Homo sapiens Proton-coupled zinc antiporter SLC30A1 (SLC30A1) (entries 1 to 225 of 675)

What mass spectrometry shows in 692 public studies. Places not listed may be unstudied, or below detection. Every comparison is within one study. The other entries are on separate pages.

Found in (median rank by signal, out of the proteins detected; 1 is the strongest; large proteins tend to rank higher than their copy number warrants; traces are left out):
• blood — no. 440 of 3400 (1 study)
• embryo — no. 320 of 1200 (1 study)
• intestinal organoid monolayers (Homo sapiens with microbial community) — no. 970 of 6300 (1 study)
• cultured breast cell line — no. 1200 of 6900 (1 study)
• infected red blood cells (Plasmodium falciparum with Homo sapiens) — no. 660 of 1900 (1 study)
• red blood cells — no. 350 of 550 (1 study)
• LM3 cells — no. 1100 of 5300 (1 study)
• H1944 cells — no. 840 of 2700 (1 study)
• JHOC-5 cells — no. 1400 of 6900 (2 studies, 850 to 2000)
• transplanted colon organoids — no. 1400 of 6700 (1 study)
• hepatic stellate cells — no. 1400 of 6400 (1 study)
• 1BR3-hTERT cells — no. 1600 of 7400 (1 study)
• cancer-associated fibroblasts — no. 1500 of 6400 (1 study)
• SW1463 cells — no. 1800 of 8600 (1 study)
• OVSAHO cells — no. 1400 of 5000 (1 study)
• Flp-In T-REx 293 cells — no. 1800 of 8300 (1 study)
• SK-MEL-2 cells — no. 1600 of 6600 (1 study)
• A549-ACE2 cells (Homo sapiens with Severe acute respiratory syndrome-related coronavirus) — no. 1500 of 5700 (1 study)
• jejunal enterocytes — no. 1600 of 6200 (1 study)
• SNU-C5 cells (Homo sapiens with Escherichia coli) — no. 2000 of 9100 (1 study)
• PEO1 cells — no. 1700 of 6300 (1 study)
• OV231 cells — no. 1800 of 7200 (1 study)
• NIH:OVCAR-3 cells — no. 1500 of 4900 (1 study)
• valve interstitial cells — no. 1900 of 7600 (1 study)
• pancreatic cancer cells — no. 1900 of 7000 (2 studies, 1400 to 2300)
• monocyte-derived macrophages — no. 1700 of 5700 (6 studies, 400 to 4700)
• placenta barrier model — no. 1900 of 7000 (1 study)
• SNU-C5 cells — no. 2000 of 8000 (1 study)
• iPSC-derived macrophages — no. 1600 of 5300 (3 studies, 1400 to 5000)
• hepatocyte-like cells — no. 1300 of 3300 (1 study)
• COR-L24 cells — no. 2100 of 8500 (1 study)
• N/TERT-1 keratinocytes — no. 1900 of 6900 (1 study)
• ERα-CALUX cells — no. 1600 of 4700 (1 study)
• colon goblet cells — no. 1900 of 6800 (1 study)
• PANC-1 cells — no. 2000 of 7800 (3 studies, 730 to 2700)
• glioma stem cells — no. 1900 of 6800 (2 studies, 1400 to 2400)
• colon organoids — no. 2000 of 7500 (1 study)
• substantia nigra — no. 1600 of 5000 (2 studies, 1300 to 2000)
• HT-1080 cells — no. 2100 of 8200 (3 studies, 1700 to 2500)
• KURAMOCHI cells — no. 1700 of 5100 (1 study)
• KBM-7 cells — no. 2100 of 7500 (1 study)
• kidney organoids — no. 1500 of 4200 (1 study)
• hTERT RPE-1 cells — no. 2000 of 7100 (3 studies, 1600 to 3100)
• AsPC-1 cells — no. 1600 of 4600 (2 studies, 1300 to 1900)
• brain microvascular endothelial cells — no. 2000 of 6500 (2 studies, 950 to 3000)
• differentiated neural progenitor cells — no. 1900 of 5900 (1 study)
• A549-hACE2 cells (Homo sapiens with Severe acute respiratory syndrome coronavirus 2) — no. 2000 of 6700 (1 study)
• AGS cells — no. 1800 of 5300 (3 studies, 1100 to 3500)
• temporal artery — no. 1600 of 4200 (1 study)
• SW1990 cells — no. 2100 of 7000 (1 study)
• microglia — no. 2100 of 7200 (1 study)
• SK-OV-3 cells — no. 1600 of 3900 (3 studies, 750 to 1900)
• MM.1S cells — no. 1900 of 5400 (7 studies, 1200 to 3700)
• A549-hACE2 cells — no. 2100 of 6700 (1 study)
• limbal epithelial stem cells — no. 1600 of 4100 (1 study)
• BeWo b30 cells — no. 1600 of 4000 (1 study)
• PSN1 cells — no. 2400 of 8900 (1 study)
• dermal fibroblasts — no. 2000 of 5700 (8 studies, middle half 1600 to 2600)
• CaOV3 cells — no. 1800 of 5000 (1 study)
• cholangiocytes — no. 2200 of 7500 (1 study)
• MFM223 and MDA-MB-231 cells — no. 2200 of 6900 (1 study)
• induced hepatocytes — no. 2000 of 5900 (1 study)
• MCF10A cells — no. 2000 of 6000 (8 studies, middle half 1600 to 2400)
• KM12SM cells — no. 2100 of 6700 (1 study)
• MIA PaCa-2 cells — no. 2100 of 6100 (8 studies, middle half 1500 to 2700)
• Caco-2 cells — no. 2100 of 6300 (2 studies, 1200 to 2900)
• 1321N1 cells — no. 2700 of 11000 (1 study)
• LS1034 cells — no. 2400 of 7900 (1 study)
• SK-MEL-28 cells — no. 2800 of 11000 (1 study)
• OECM-1 cells — no. 2200 of 6700 (1 study)
• trophectoderm-like cells — no. 2500 of 8600 (1 study)
• granulosa cells — no. 1700 of 4000 (4 studies, 1100 to 2600)
• H4 neuroglioma cells — no. 1600 of 3500 (1 study)
• iPSC-derived astrocytes — no. 2300 of 6800 (4 studies, 1600 to 2900)
• GP2d cells — no. 2200 of 6700 (1 study)
• imBMEP-A cells — no. 1600 of 3500 (1 study)
• primary hepatocytes — no. 2000 of 5400 (2 studies, 1500 to 2500)
• KM12C cells — no. 2300 of 6800 (1 study)
• KM12 cells — no. 2300 of 6700 (1 study)
• OCI-AML3 cells — no. 1800 of 4300 (1 study)
• N/TERT keratinocytes — no. 1900 of 4700 (1 study)
• jejunal enteroids — no. 2300 of 6700 (1 study)
• THP-1 macrophages — no. 2100 of 5500 (6 studies, 1400 to 2800)
• BE(2)-C cells — no. 2400 of 7400 (1 study)
• HepG2 cells — no. 2400 of 7000 (16 studies, middle half 1600 to 2800)
• sperm — no. 2000 of 5000 (5 studies, 1400 to 3200)
• CuFi-5 cells — no. 1700 of 3700 (1 study)
• cultured adipocytes — no. 2200 of 6000 (1 study)
• HCCLM3 cells — no. 2200 of 5800 (1 study)
• NCI-H1975 cells — no. 2600 of 7900 (1 study)
• VL-17A cells — no. 2300 of 6100 (1 study)
• H4 cells — no. 2100 of 5100 (1 study)
• A549 cells (Homo sapiens with Simian adenovirus Y25 with Severe acute respiratory syndrome coronavirus 2) — no. 2300 of 6400 (1 study)
• AML cells — no. 2300 of 6200 (2 studies, 2100 to 2600)
• differentiated neurons — no. 1700 of 3200 (1 study)
• olfactory bulb — no. 1700 of 3300 (1 study)
• proximal tubular epithelial cells — no. 2400 of 6400 (1 study)
• HFE145 cells — no. 1500 of 2400 (1 study)
• Capan-2 cells — no. 2100 of 4900 (1 study)
• MelJuSo cells — no. 2400 of 6700 (1 study)
• RPE1 cells — no. 2100 of 5100 (2 studies, 1900 to 2400)
• U2OS cells — no. 2400 of 6500 (14 studies, middle half 1900 to 3100)
• macrophages — no. 1800 of 3600 (2 studies, 1700 to 2000)
• iPSC-derived cardiomyocytes — no. 3200 of 11000 (1 study)
• LS180 cells — no. 3200 of 11000 (1 study)
• THP-1 macrophages (Homo sapiens with Vaccinia virus) — no. 2600 of 7200 (1 study)
• enteroids — no. 2400 of 6300 (1 study)
• SU.86.86 cells — no. 2700 of 7900 (1 study)
• OPM-2 cells — no. 2800 of 8100 (1 study)
• jejunal mucosa — no. 2500 of 6400 (1 study)
• LX-2 cells — no. 2600 of 7300 (2 studies, 1900 to 3400)
• OVCAR-3 cells — no. 2900 of 8700 (2 studies, 2100 to 3600)
• hepatocytes — no. 2000 of 4300 (6 studies, 1700 to 2500)
• NCI-H292 cells — no. 2400 of 6000 (1 study)
• neural stem cells — no. 2800 of 8400 (2 studies, 2400 to 3200)
• hepatic progenitor cells — no. 1800 of 3400 (1 study)
• HEL cells — no. 2300 of 5500 (1 study)
• SW480 and SW620 cells — no. 1900 of 3700 (1 study)
• OV81.2 cells — no. 2700 of 7200 (1 study)
• pleura — no. 2400 of 5500 (1 study)
• A549 cells (Homo sapiens with Influenza B virus) — no. 2300 of 5300 (1 study)
• blood outgrowth endothelial cells — no. 2900 of 8300 (1 study)
• temporal cortex — no. 2200 of 4800 (2 studies, 2000 to 2500)
• skin fibroblasts — no. 2300 of 5100 (4 studies, 390 to 2600)
• Calu-3 cells — no. 2800 of 7400 (2 studies, 2400 to 3100)
• liver sinusoidal endothelial cells — no. 2700 of 6800 (1 study)
• breast — no. 2800 of 7300 (1 study)
• MEL202 R625G-DEG cells — no. 2900 of 7900 (1 study)
• gingival fibroblasts (Homo sapiens with Human alphaherpesvirus 1) — no. 2300 of 5200 (1 study)
• A549-ACE2 cells (Homo sapiens with Severe acute respiratory syndrome coronavirus 2) — no. 2500 of 6000 (2 studies, 1600 to 3400)
• Caco-2 cells (Homo sapiens with Severe acute respiratory syndrome coronavirus 2) — no. 2600 of 6300 (2 studies, 2200 to 2900)
• anterior lens capsule — no. 2400 of 5500 (1 study)
• iPSC-derived dopaminergic neurons — no. 3000 of 8800 (1 study)
• circulating osteoprogenitor cells — no. 1700 of 2900 (1 study)
• Huh7 cells (Homo sapiens with Severe acute respiratory syndrome coronavirus 2) — no. 2800 of 7600 (1 study)
• endothelial colony forming cells — no. 3000 of 8300 (1 study)
• Huh7 cells — no. 2800 of 7400 (9 studies, middle half 2000 to 3700)
• A549-ACE2 cells — no. 2500 of 6000 (2 studies, 1500 to 3600)
• perirhinal cortex — no. 2300 of 4900 (1 study)
• SUM159PT cells — no. 2500 of 5600 (5 studies, 1700 to 3300)
• Ewing sarcoma cells — no. 2800 of 7300 (1 study)
• fibroblasts — no. 2800 of 7000 (4 studies, 1900 to 3600)
• HPAF-II cells — no. 2300 of 4900 (1 study)
• cultured cancer cells — no. 3100 of 8300 (1 study)
• T24 cells — no. 3000 of 7700 (2 studies, 2800 to 3100)
• bronchial epithelial cells — no. 2500 of 5500 (1 study)
• SW620 cells — no. 2800 of 6800 (3 studies, 2700 to 4600)
• WI-38 cells — no. 1700 of 2500 (1 study)
• A549 cells (Homo sapiens with Severe acute respiratory syndrome coronavirus 2) — no. 2500 of 5500 (2 studies, 2400 to 2700)
• urothelial cells — no. 2900 of 7500 (1 study)
• RPMI-8226 cells — no. 2700 of 6200 (2 studies, 2500 to 2800)
• HBEC3-KT cells — no. 2300 of 4600 (1 study)
• gastric cancer cell lines — no. 3000 of 7500 (1 study)
• MKN45 cells — no. 1700 of 2400 (1 study)
• cardiac endothelial cells — no. 3100 of 8400 (1 study)
• NCI-H23 cells — no. 2700 of 6100 (2 studies, 2200 to 3200)
• trophoblast stem cells — no. 2500 of 5200 (2 studies, 2300 to 2600)
• MDA-MB-231 cells — no. 2600 of 5600 (18 studies, middle half 1900 to 3200)
• U-87 MG cells — no. 3100 of 7900 (2 studies, 2700 to 3400)
• liver endothelial cells — no. 3200 of 8400 (1 study)
• H460 cells — no. 2400 of 4800 (2 studies, 1400 to 3400)
• hepatocyte spheroids — no. 2000 of 3200 (3 studies, 1700 to 2200)
• cerebral cortex — no. 2600 of 5500 (4 studies, 2000 to 3200)
• TIG-3 cells — no. 2900 of 6700 (1 study)
• A549 cells — no. 2800 of 6500 (24 studies, middle half 2300 to 3400)
• 3D bone model — no. 2000 of 3300 (1 study)
• A673 cells — no. 2700 of 5900 (2 studies, 2400 to 3000)
• kidney endothelial cells — no. 3200 of 8500 (1 study)
• DLD-1 cells — no. 3100 of 7800 (4 studies, 3000 to 3200)
• LS174T cells — no. 2700 of 6000 (1 study)
• astrocytes (Homo sapiens with Human immunodeficiency virus 1 with Severe acute respiratory syndrome coronavirus 2) — no. 2700 of 5600 (1 study)
• THP-1 cells (Homo sapiens with Mycobacterium marinum) — no. 2000 of 3100 (1 study)
• ovarian tumor — no. 3100 of 7700 (2 studies, 2900 to 3300)
• Calu-3 cells (Homo sapiens with Severe acute respiratory syndrome coronavirus 2) — no. 3100 of 7400 (3 studies, 2400 to 3900)
• HPNE cells — no. 2500 of 4900 (1 study)
• dermal microvascular endothelial cells — no. 2900 of 6700 (2 studies, 2100 to 3700)
• urothelial cells (Homo sapiens with BK polyomavirus) — no. 3100 of 7500 (1 study)
• fibroblasts (Homo sapiens with Human betaherpesvirus 5) — no. 3000 of 6900 (1 study)
• colorectal cancer organoids — no. 2900 of 6300 (2 studies, 2700 to 3000)
• liver — no. 2500 of 4900 (12 studies, middle half 2200 to 2700)
• PC-3 cells — no. 3100 of 7500 (4 studies, 2100 to 4200)
• occipital artery — no. 2300 of 4200 (1 study)
• coronary artery endothelial cells — no. 2500 of 4800 (1 study)
• astrocytes — no. 2500 of 4800 (2 studies, 2100 to 2900)
• Caki-2 cells — no. 2100 of 3300 (1 study)
• SKOV3-IP1 cells — no. 2900 of 6300 (1 study)
• BLM cells — no. 3200 of 7700 (1 study)
• IGROV1 cells — no. 2600 of 5200 (1 study)
• MOLM-13 cells — no. 3000 of 6600 (2 studies, 2300 to 3600)
• Hs 578T cells — no. 2800 of 5800 (1 study)
• white matter — no. 2700 of 5200 (2 studies, 2000 to 3300)
• tumor — no. 2900 of 6200 (1 study)
• choroid plexus organoids — no. 2900 of 6300 (1 study)
• NCI-H929 cells — no. 3400 of 8500 (1 study)
• WM239A cells — no. 3100 of 7200 (1 study)
• bronchial epithelial cells (Homo sapiens with Severe acute respiratory syndrome-related coronavirus) — no. 2700 of 5400 (1 study)
• brain endothelial cells — no. 3400 of 8500 (1 study)
• coronary artery smooth muscle cells — no. 2200 of 3600 (2 studies, 1900 to 2600)
• articular chondrocytes — no. 3200 of 7200 (1 study)
• NB1 cells — no. 3400 of 8300 (2 studies, 3300 to 3600)
• AC16 cells (Homo sapiens with Severe acute respiratory syndrome coronavirus 2) — no. 2500 of 4400 (1 study)
• organotypic epidermis — no. 3100 of 6700 (1 study)
• lung endothelial cells — no. 3500 of 8500 (1 study)
• intestinal epithelial cell monolayers — no. 2800 of 5500 (1 study)
• keratinocytes — no. 2500 of 4300 (3 studies, 1500 to 2800)
• A549 cells (Homo sapiens with Influenza A virus) — no. 3200 of 7100 (4 studies, 2400 to 3300)
• RCC4 cells — no. 3000 of 6300 (1 study)
• ARPE-19 cells — no. 3100 of 6600 (2 studies, 2800 to 3300)
• kidney — no. 2800 of 5400 (2 studies, 2400 to 3100)
• aortic endothelial cells — no. 3000 of 6100 (2 studies, 2500 to 3400)
• LM2 cells — no. 3200 of 7400 (1 study)
• AC16 cells — no. 3000 of 6500 (2 studies, 2800 to 3300)
• QBI-293 cells — no. 3200 of 7000 (1 study)
• A375 cells — no. 3000 of 6200 (9 studies, middle half 2800 to 3600)
• KYSE-270 cells — no. 3500 of 8300 (1 study)
• H441 cells — no. 3400 of 7700 (2 studies, 3200 to 3600)
• premotor cortex — no. 2400 of 3700 (1 study)
• astrocytes (Homo sapiens with Severe acute respiratory syndrome coronavirus 2) — no. 2900 of 5600 (1 study)
• THP-1 cells — no. 2800 of 5200 (8 studies, middle half 2500 to 3100)
• iPSC-derived astrocytes (Homo sapiens with JC polyomavirus) — no. 3400 of 7600 (1 study)
• patient-derived tumoroids — no. 3200 of 6600 (1 study)
• HepAD38 cells — no. 2600 of 4400 (1 study)
• OMM2.3 cells — no. 2200 of 3300 (1 study)
• HFF-1 cells — no. 3300 of 7200 (2 studies, 3200 to 3400)
• HT-29 cells — no. 3700 of 9100 (3 studies, 3400 to 4800)